== Tetratricopeptide repeat protein 9B (Ttc9b), Mus musculus ==

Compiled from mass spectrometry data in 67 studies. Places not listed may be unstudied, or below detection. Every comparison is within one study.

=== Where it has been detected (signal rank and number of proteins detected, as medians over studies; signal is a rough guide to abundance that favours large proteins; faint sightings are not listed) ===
- frontal cortex [#2100 of 5400 (2 studies, 2000 to 2200)]
- bone marrow [#2300 of 6200 (1 study)]
- dentate gyrus [#2200 of 4700 (1 study)]
- primary neurons [#3100 of 9200 (1 study)]
- cerebral cortex [#2900 of 6600 (9 studies, middle half 2500 to 3500)]
- striatum [#3100 of 7200 (4 studies, 1000 to 5700)]
- hippocampus [#2700 of 4900 (17 studies, middle half 2500 to 2900)]
- hippocampal neurons [#3300 of 7300 (2 studies, 2200 to 4400)]
- brain [#3000 of 5900 (20 studies, middle half 2600 to 4100)]
- corpus callosum [#3000 of 5100 (2 studies, 2200 to 3800)]
- cerebellum [#3400 of 6600 (3 studies, 3200 to 4100)]
- cortical neurons [#3300 of 5800 (4 studies, 2500 to 5100)]
- prefrontal cortex [#3500 of 6200 (3 studies, 3300 to 3600)]
- gonadal adipose tissue [#3600 of 6400 (1 study)]
- lung tumor [#3000 of 4400 (1 study)]
- cultured hippocampal neurons [#3100 of 4400 (1 study)]
- hippocampal graft (Homo sapiens with Mus musculus) [#4000 of 7600 (1 study)]
- cortex [#3400 of 5400 (2 studies, 2600 to 4200)]
- thalamus [#5100 of 8800 (1 study)]
- spinal cord [#4800 of 6900 (1 study)]

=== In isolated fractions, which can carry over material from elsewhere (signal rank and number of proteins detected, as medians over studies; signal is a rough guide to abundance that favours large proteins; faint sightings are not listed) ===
- striatum, synaptosomes [#940 of 7800 (1 study)]

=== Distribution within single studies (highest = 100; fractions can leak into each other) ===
- liver 100, lung 40, kidney 38, bone marrow 37, down to brain 14
- frontal cortex 100, hippocampus 79, olfactory bulb 56, striatum 47, down to cerebellum 28

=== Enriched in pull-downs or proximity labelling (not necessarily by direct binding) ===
- immunoprecipitates from brain hemispheres of newborn (P0) mice | anti-MYT1L pull-down vs IgG control, in wild-type mice | quantified only in WT MYT1L IP (n=3)
- immunoprecipitates from brain hemispheres of newborn (P0) mice | anti-MYT1L pull-down vs IgG control, in heterozygous Myt1l mutant mice | quantified only in HET MYT1L IP (n=3)

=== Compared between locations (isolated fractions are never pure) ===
- Mus musculus | cerebellum vs frontal cortex | 3.2× lower (n=8)
- Mus musculus | kidney vs brain | 10× lower (n=2)
- Mus musculus | liver vs brain | 6.6× lower (n=2)